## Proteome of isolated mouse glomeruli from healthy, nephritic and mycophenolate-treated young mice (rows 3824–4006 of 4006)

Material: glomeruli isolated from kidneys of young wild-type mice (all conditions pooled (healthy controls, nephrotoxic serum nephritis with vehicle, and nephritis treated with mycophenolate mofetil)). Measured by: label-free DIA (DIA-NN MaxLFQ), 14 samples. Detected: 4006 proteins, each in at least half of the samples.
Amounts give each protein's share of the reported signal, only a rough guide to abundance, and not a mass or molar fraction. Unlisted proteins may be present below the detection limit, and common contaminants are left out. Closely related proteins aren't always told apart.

| Rank | Gene | Protein name | Share (ppm) |
| --- | --- | --- | --- |
| 3824 | Eva1b | Protein eva-1 homolog B | 4.2 |
| 3825 | Dhrs13 | Dehydrogenase/reductase SDR family member 13 | 4.1 |
| 3826 | Ndufaf6 | NADH dehydrogenase (ubiquinone) complex I, assembly factor 6 | 4.1 |
| 3827 | Vill | Villin-like protein | 4.1 |
| 3828 | Vps72 | Vacuolar protein sorting-associated protein 72 homolog | 4.1 |
| 3829 | Dhx36 | ATP-dependent DNA/RNA helicase DHX36 | 4.1 |
| 3830 | Nans | N-acetylneuraminate-9-phosphate synthase | 4 |
| 3831 | Dhx8 | ATP-dependent RNA helicase DHX8 | 4 |
| 3832 | Nrdc | Nardilysin | 4 |
| 3833 | Phf11 | PHD finger protein 11 | 4 |
| 3834 | Htt | Huntingtin | 4 |
| 3835 | Gimap6 | GTPase IMAP family member 6 | 4 |
| 3836 | Plg | Plasminogen | 4 |
| 3837 | Kcnj5 | G protein-activated inward rectifier potassium channel 4 | 4 |
| 3838 | Sash1 | SAM and SH3 domain-containing protein 1 | 4 |
| 3839 | Padi2 | Protein-arginine deiminase type-2 | 3.9 |
| 3840 | Ccdc22 | Coiled-coil domain-containing protein 22 | 3.9 |
| 3841 | Prxl2b | Prostamide/prostaglandin F synthase | 3.8 |
| 3842 | Adss1 | Adenylosuccinate synthetase isozyme 1 | 3.8 |
| 3843 | Fmo4 | Dimethylaniline monooxygenase [N-oxide-forming] 4 | 3.8 |
| 3844 | Helb | DNA helicase B | 3.8 |
| 3845 | Cldn19 | Claudin-19 | 3.8 |
| 3846 | Slc7a9 | b(0,+)-type amino acid transporter 1 | 3.8 |
| 3847 | Jpt2 | Jupiter microtubule associated homolog 2 | 3.7 |
| 3848 | F9 | Coagulation factor IX | 3.7 |
| 3849 | Mms19 | MMS19 nucleotide excision repair protein homolog | 3.7 |
| 3850 | Nfat5 | Nuclear factor of activated T-cells 5 | 3.7 |
| 3851 | Ctdp1 | RNA polymerase II subunit A C-terminal domain phosphatase | 3.7 |
| 3852 | Pigu | GPI-anchor transamidase component PIGU | 3.7 |
| 3853 | Pcm1 | Pericentriolar material 1 protein | 3.7 |
| 3854 | Otud7b | OTU domain-containing protein 7B | 3.7 |
| 3855 | Dpp7 | Dipeptidyl peptidase 2 | 3.6 |
| 3856 | Actn3 | Alpha-actinin-3 | 3.5 |
| 3857 | Nme3 | Nucleoside diphosphate kinase 3 | 3.5 |
| 3858 | Rnf40 | E3 ubiquitin-protein ligase BRE1B | 3.5 |
| 3859 | Lonp2 | Lon protease homolog 2, peroxisomal | 3.5 |
| 3860 | Tbc1d2b | TBC1 domain family member 2B | 3.5 |
| 3861 | Ensa | Alpha-endosulfine | 3.5 |
| 3862 | Rft1 | Man(5)GlcNAc(2)-PP-dolichol translocation protein RFT1 | 3.5 |
| 3863 | Utp20 | Small subunit processome component 20 homolog | 3.5 |
| 3864 | Stat6 | Signal transducer and transcription activator 6 | 3.5 |
| 3865 | Rbm19 | Probable RNA-binding protein 19 | 3.4 |
| 3866 | Strbp | Spermatid perinuclear RNA-binding protein | 3.4 |
| 3867 | Oasl2 | 2'-5'-oligoadenylate synthase-like protein 2 | 3.4 |
| 3868 | Kdm2a | Lysine-specific demethylase 2A | 3.4 |
| 3869 | Slc39a11 | Zinc transporter ZIP11 | 3.4 |
| 3870 | Tmem165 | Putative divalent cation/proton antiporter TMEM165 | 3.3 |
| 3871 | Bud31 | Protein BUD31 homolog | 3.3 |
| 3872 | Ctdspl | CTD small phosphatase-like protein | 3.3 |
| 3873 | Adsl | Adenylosuccinate lyase | 3.3 |
| 3874 | Casq2 | Calsequestrin-2 | 3.3 |
| 3875 | Ndufs5 | NADH dehydrogenase [ubiquinone] iron-sulfur protein 5 | 3.3 |
| 3876 | St3gal6 | Type 2 lactosamine alpha-2,3-sialyltransferase | 3.3 |
| 3877 | Mtmr3 | Phosphatidylinositol-3,5-bisphosphate 3-phosphatase MTMR3 | 3.3 |
| 3878 | Nudt7 | Peroxisomal coenzyme A diphosphatase NUDT7 | 3.2 |
| 3879 | Ercc3 | General transcription and DNA repair factor IIH helicase/translocase subunit XPB | 3.2 |
| 3880 | Rap1gap2 | Rap1 GTPase-activating protein 2 | 3.2 |
| 3881 | Slc4a2 | Anion exchange protein 2 | 3.2 |
| 3882 | Yeats4 | YEATS domain-containing protein 4 | 3.2 |
| 3883 | Mrpl32 | Large ribosomal subunit protein bL32m | 3.2 |
| 3884 | Arap2 | Arf-GAP with Rho-GAP domain, ANK repeat and PH domain-containing protein 2 | 3.2 |
| 3885 | Pak4 | Serine/threonine-protein kinase PAK 4 | 3.2 |
| 3886 | Ncor2 | Nuclear receptor corepressor 2 | 3.2 |
| 3887 | Pdgfra | Platelet-derived growth factor receptor alpha | 3.2 |
| 3888 | Trrap | Transformation/transcription domain-associated protein | 3.1 |
| 3889 | Champ1 | Chromosome alignment-maintaining phosphoprotein 1 | 3.1 |
| 3890 | Ube2r2 | Ubiquitin-conjugating enzyme E2 R2 | 3.1 |
| 3891 | Kat6a | Histone acetyltransferase KAT6A | 3.1 |
| 3892 | Diaph1 | Protein diaphanous homolog 1 | 3.1 |
| 3893 | Sp110 | Sp110 nuclear body protein | 3.1 |
| 3894 | Urb1 | Nucleolar pre-ribosomal-associated protein 1 | 3.1 |
| 3895 | Itgam | Integrin alpha-M | 3.1 |
| 3896 | Agfg2 | Arf-GAP domain and FG repeat-containing protein 2 | 3.1 |
| 3897 | Glt8d1 | Glycosyltransferase 8 domain-containing protein 1 | 3.1 |
| 3898 | Gmpr | GMP reductase 1 | 3.1 |
| 3899 | Gda | Guanine deaminase | 3.1 |
| 3900 | Mtfr1l | Mitochondrial fission regulator 1-like | 3.1 |
| 3901 | Epx | Eosinophil peroxidase | 3 |
| 3902 | Trpc6 | Short transient receptor potential channel 6 | 3 |
| 3903 | Zw10 | Centromere/kinetochore protein zw10 homolog | 3 |
| 3904 | Pacc1 | Proton-activated chloride channel | 3 |
| 3905 | Kmt5c | Histone-lysine N-methyltransferase KMT5C | 3 |
| 3906 | Cd55 | Complement decay-accelerating factor, GPI-anchored | 2.9 |
| 3907 | Usp8 | Ubiquitin carboxyl-terminal hydrolase 8 | 2.9 |
| 3908 | Slc35e1 | Solute carrier family 35 member E1 | 2.9 |
| 3909 | Rrs1 | Ribosome biogenesis regulatory protein homolog | 2.9 |
| 3910 | P01631 | Ig kappa chain V-II region 26-10 | 2.9 |
| 3911 | Scyl1 | N-terminal kinase-like protein | 2.9 |
| 3912 | Crtap | Cartilage-associated protein | 2.9 |
| 3913 | Galnt18 | Polypeptide N-acetylgalactosaminyltransferase 18 | 2.9 |
| 3914 | Npc1 | NPC intracellular cholesterol transporter 1 | 2.8 |
| 3915 | Gcat | 2-amino-3-ketobutyrate coenzyme A ligase, mitochondrial | 2.8 |
| 3916 | Ppme1 | Protein phosphatase methylesterase 1 | 2.8 |
| 3917 | Aimp2 | Aminoacyl tRNA synthase complex-interacting multifunctional protein 2 | 2.8 |
| 3918 | Rin2 | Ras and Rab interactor 2 | 2.8 |
| 3919 | Slc30a5 | Proton-coupled zinc antiporter SLC30A5 | 2.8 |
| 3920 | Ppp5c | Serine/threonine-protein phosphatase 5 | 2.8 |
| 3921 | Camsap3 | Calmodulin-regulated spectrin-associated protein 3 | 2.8 |
| 3922 | Virma | Protein virilizer homolog | 2.8 |
| 3923 | Bpgm | Bisphosphoglycerate mutase | 2.8 |
| 3924 | Ranbp10 | Ran-binding protein 10 | 2.8 |
| 3925 | Impdh1 | Inosine-5'-monophosphate dehydrogenase 1 | 2.7 |
| 3926 | Dgkd | Diacylglycerol kinase delta | 2.7 |
| 3927 | Ints4 | Integrator complex subunit 4 | 2.7 |
| 3928 | Tsn | Translin | 2.7 |
| 3929 | Nup188 | Nucleoporin NUP188 | 2.7 |
| 3930 | Serpinf2 | Alpha-2-antiplasmin | 2.7 |
| 3931 | Mrgbp | MRG/MORF4L-binding protein | 2.7 |
| 3932 | Smad2 | Mothers against decapentaplegic homolog 2 | 2.6 |
| 3933 | Ptpn13 | Tyrosine-protein phosphatase non-receptor type 13 | 2.6 |
| 3934 | Cdyl | Chromodomain Y-like protein | 2.6 |
| 3935 | Ep400 | E1A-binding protein p400 | 2.6 |
| 3936 | Gtf2e2 | General transcription factor IIE subunit 2 | 2.6 |
| 3937 | Vps11 | Vacuolar protein sorting-associated protein 11 homolog | 2.6 |
| 3938 | Nadk2 | NAD kinase 2, mitochondrial | 2.6 |
| 3939 | Gaa | Lysosomal alpha-glucosidase | 2.6 |
| 3940 | Arfgap1 | ADP-ribosylation factor GTPase-activating protein 1 | 2.6 |
| 3941 | Arid2 | AT-rich interactive domain-containing protein 2 | 2.6 |
| 3942 | Igsf3 | Immunoglobulin superfamily member 3 | 2.5 |
| 3943 | Nsa2 | Ribosome biogenesis protein NSA2 homolog | 2.5 |
| 3944 | Adgrl3 | Adhesion G protein-coupled receptor L3 | 2.5 |
| 3945 | Ccz1 | Vacuolar fusion protein CCZ1 homolog | 2.5 |
| 3946 | Nudcd1 | NudC domain-containing protein 1 | 2.5 |
| 3947 | Nagk | N-acetyl-D-glucosamine kinase | 2.5 |
| 3948 | Med23 | Mediator of RNA polymerase II transcription subunit 23 | 2.4 |
| 3949 | Noc4l | Nucleolar complex protein 4 homolog | 2.4 |
| 3950 | Hdhd2 | Haloacid dehalogenase-like hydrolase domain-containing protein 2 | 2.4 |
| 3951 | Paip1 | Polyadenylate-binding protein-interacting protein 1 | 2.4 |
| 3952 | Med8 | Mediator of RNA polymerase II transcription subunit 8 | 2.4 |
| 3953 | Fermt3 | Fermitin family homolog 3 | 2.3 |
| 3954 | Rbm45 | RNA-binding protein 45 | 2.3 |
| 3955 | Ubr1 | E3 ubiquitin-protein ligase UBR1 | 2.3 |
| 3956 | Mtmr12 | Myotubularin-related protein 12 | 2.3 |
| 3957 | B4galt1 | Beta-1,4-galactosyltransferase 1 | 2.3 |
| 3958 | Otud4 | OTU domain-containing protein 4 | 2.3 |
| 3959 | Eloa | Elongin-A | 2.3 |
| 3960 | Xylb | Xylulose kinase | 2.2 |
| 3961 | Dok1 | Docking protein 1 | 2.2 |
| 3962 | Mindy2 | Ubiquitin carboxyl-terminal hydrolase MINDY-2 | 2.2 |
| 3963 | Ubap2 | Ubiquitin-associated protein 2 | 2.2 |
| 3964 | Scaf4 | SR-related and CTD-associated factor 4 | 2.2 |
| 3965 | Papola | Poly(A) polymerase alpha | 2.2 |
| 3966 | Rsbn1 | Lysine-specific demethylase 9 | 2.2 |
| 3967 | Map3k6 | Mitogen-activated protein kinase kinase kinase 6 | 2.1 |
| 3968 | Tmem175 | Endosomal/lysosomal proton channel TMEM175 | 2.1 |
| 3969 | Neu3 | Sialidase-3 | 2.1 |
| 3970 | Dgke | Diacylglycerol kinase epsilon | 2.1 |
| 3971 | Mlst8 | Target of rapamycin complex subunit LST8 | 2 |
| 3972 | Rbm34 | RNA-binding protein 34 | 2 |
| 3973 | Ghdc | GH3 domain-containing protein | 2 |
| 3974 | Golph3 | Golgi phosphoprotein 3 | 2 |
| 3975 | Trpv4 | Transient receptor potential cation channel subfamily V member 4 | 1.9 |
| 3976 | Tdrd3 | Tudor domain-containing protein 3 | 1.9 |
| 3977 | Tbcd | Tubulin-specific chaperone D | 1.9 |
| 3978 | Sfswap | Splicing factor, suppressor of white-apricot homolog | 1.8 |
| 3979 | Adgra2 | Adhesion G protein-coupled receptor A2 | 1.8 |
| 3980 | Fnbp4 | Formin-binding protein 4 | 1.7 |
| 3981 | Tmem209 | Transmembrane protein 209 | 1.7 |
| 3982 | Pitpnm1 | Membrane-associated phosphatidylinositol transfer protein 1 | 1.7 |
| 3983 | B3gat3 | Galactosylgalactosylxylosylprotein 3-beta-glucuronosyltransferase 3 | 1.7 |
| 3984 | Fam76a | Protein FAM76A | 1.6 |
| 3985 | Toe1 | Target of EGR1 protein 1 | 1.6 |
| 3986 | Adamts1 | A disintegrin and metalloproteinase with thrombospondin motifs 1 | 1.6 |
| 3987 | Rprd1a | Regulation of nuclear pre-mRNA domain-containing protein 1A | 1.6 |
| 3988 | Znf771 | Zinc finger protein 771 | 1.5 |
| 3989 | Syf2 | Pre-mRNA-splicing factor SYF2 | 1.5 |
| 3990 | Taok3 | Serine/threonine-protein kinase TAO3 | 1.5 |
| 3991 | Hbs1l | HBS1-like protein | 1.5 |
| 3992 | Larp4b | La-related protein 4B | 1.4 |
| 3993 | Rrm1 | Ribonucleoside-diphosphate reductase large subunit | 1.3 |
| 3994 | Loxl2 | Lysyl oxidase homolog 2 | 1.2 |
| 3995 | Tbck | TBC domain-containing protein kinase-like protein | 1.2 |
| 3996 | Akt1 | RAC-alpha serine/threonine-protein kinase | 1.1 |
| 3997 | Vkorc1l1 | Vitamin K epoxide reductase complex subunit 1-like protein 1 | 1.1 |
| 3998 | Ryr1 | Ryanodine receptor 1 | 1.1 |
| 3999 | Nmt2 | Glycylpeptide N-tetradecanoyltransferase 2 | 0.96 |
| 4000 | Ncaph | Condensin complex subunit 2 | 0.81 |
| 4001 | Mtcl2 | Microtubule cross-linking factor 2 | 0.8 |
| 4002 | Cdc42ep4 | Cdc42 effector protein 4 | 0.77 |
| 4003 | Inpp1 | Inositol polyphosphate 1-phosphatase | 0.73 |
| 4004 | Actn2 | Alpha-actinin-2 | 0.72 |
| 4005 | Mff | Mitochondrial fission factor | 0.7 |
| 4006 | Obscn | Obscurin | 0.68 |